Title: set-18 (Histone-lysine N-methyltransferase set-18) in Caenorhabditis elegans [Q8I4F7]

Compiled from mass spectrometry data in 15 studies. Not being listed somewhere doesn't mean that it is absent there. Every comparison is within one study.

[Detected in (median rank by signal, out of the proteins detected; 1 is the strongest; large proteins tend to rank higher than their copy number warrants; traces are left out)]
  young adult [#1000 of 5200 (2 studies, 980 to 1000)]
  L4 larva [#1500 of 6000 (1 study)]
  larva [#1300 of 3300 (1 study)]
  whole organism [#2100 of 4500 (3 studies, 2000 to 2900)]
  whole body [#2400 of 5200 (4 studies, 1400 to 3500)]
  whole animal [#2400 of 5000 (3 studies, 1200 to 2400)]

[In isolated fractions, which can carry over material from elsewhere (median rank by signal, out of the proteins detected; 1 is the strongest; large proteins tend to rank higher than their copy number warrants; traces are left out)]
  L4 larva, mitochondria [#1800 of 5900 (1 study)]

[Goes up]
  L3 larvae (exiting dauer) vs dauer larvae [whole daf-2(e1370) mutant Caenorhabditis elegans larvae]: 6.1-fold (n=3)

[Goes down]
  day 6 vs day 0, wild type [insoluble protein aggregates from Caenorhabditis elegans]: 2.5-fold (n=3)
  added Hsp17 vs no added chaperone [soluble fraction of lysate from non-synchronized hsp-17 deletion Caenorhabditis elegans heated at 37 °C]: 1.8-fold (n=4)
  cisplatin (300 ug/ml, 6 h) vs untreated, in sek-1 mutants [1-day-old adult Caenorhabditis elegans sek-1 mutant worms]: 1.4-fold (n=4)

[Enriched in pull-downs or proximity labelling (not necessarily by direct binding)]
  Sip1 pull-down vs pre-immune serum control, at 20 °C [antiserum co-immunoprecipitations from lysate of mixed-stage Caenorhabditis elegans worms]: quantified only in Sip1 20 °C (n=3)
  Hsp16.2 pull-down vs pre-immune serum control, at 20 °C [antiserum co-immunoprecipitations from lysate of mixed-stage Caenorhabditis elegans worms]: quantified only in Hsp16.2 20 °C (n=3)
  Sip1 pull-down vs pre-immune serum control, at 37 °C [antiserum co-immunoprecipitations from lysate of mixed-stage Caenorhabditis elegans worms]: 6-fold (n=3)
  Hsp16.2 pull-down vs pre-immune serum control, at 37 °C [antiserum co-immunoprecipitations from lysate of mixed-stage Caenorhabditis elegans worms]: 8.4-fold (n=3)